# twf (Twinfilin), Drosophila melanogaster

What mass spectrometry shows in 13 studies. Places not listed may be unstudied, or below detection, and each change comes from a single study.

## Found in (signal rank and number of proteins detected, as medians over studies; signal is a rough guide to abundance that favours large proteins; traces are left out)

• prepupa [#1100 of 6900 (1 study)]
• preblastoderm embryo extract [#780 of 2500 (1 study)]
• head [#1500 of 5300 (3 studies, 900 to 1700)]
• whole body [#1400 of 4900 (2 studies, 1100 to 1700)]
• S2R+ cells [#1400 of 4200 (1 study)]
• testis [#1700 of 5700 (1 study)]
• larva [#2000 of 5100 (2 studies, 1200 to 2700)]
• midgut [#1400 of 2400 (1 study)]

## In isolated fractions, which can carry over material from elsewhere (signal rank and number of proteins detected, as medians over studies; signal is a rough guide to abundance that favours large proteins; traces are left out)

• L2-4 cells, chromatin [#650 of 3400 (1 study)]
• L2-4 cells, soluble nuclear extract [#690 of 3800 (1 study)]
• L2-4 cells, cytoplasm [#800 of 3300 (1 study)]

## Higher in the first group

• P. entomophila infection (16 h) vs uninfected, in dissected guts of adult female Drosophila melanogaster: 1.8× (n=5)

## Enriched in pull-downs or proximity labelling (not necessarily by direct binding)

• cytosolic V5-TurboID vs lacZ without TurboID, in NeutrAvidin pull-downs of biotinylated proteins from fat body of Drosophila melanogaster larvae 6 h after wing imaginal disc ablation: 20× (n=3)